# Kryptolebias marmoratus XP_017273575.1, high mobility group protein B1

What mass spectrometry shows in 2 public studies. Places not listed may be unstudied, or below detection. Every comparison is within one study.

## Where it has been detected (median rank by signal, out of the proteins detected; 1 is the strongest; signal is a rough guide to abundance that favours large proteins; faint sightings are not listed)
forebrain: #57 of 1200 (1 study)
brain: #210 of 810 (1 study)
liver: #550 of 800 (1 study)